**Compounds identified in pepper (Capsicum annuum) stems by LC-MS/MS**

Stem sections of a pepper plant (Capsicum annuum) were cut to a size suited for extraction. They were extracted with an ethyl acetate, methanol and water mixture and analysed by reverse-phase liquid chromatography with tandem mass spectrometry in positive ion mode. Compounds were named by matching fragmentation spectra against reference libraries.

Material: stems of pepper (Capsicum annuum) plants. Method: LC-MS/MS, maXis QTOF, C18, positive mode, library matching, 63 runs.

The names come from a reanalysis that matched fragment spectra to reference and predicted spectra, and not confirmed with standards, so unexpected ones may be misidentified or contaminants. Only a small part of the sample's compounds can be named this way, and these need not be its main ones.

| Name | Runs identified in |
| --- | --- |
| Feruloylputrescine | 48/63 |
| Tryptophan | 8/63 |
| Coumaroylputrescine | 6/63 |
| Phenylalanine | 5/63 |

Feruloylputrescine was identified in most stem runs, together with the related coumaroylputrescine. These hydroxycinnamic acid amides are thought to help reinforce cell walls and defend against pathogens. Stems are tough and may extract less efficiently than softer tissues. All stem sections came from a single plant, so the runs are not independent individuals.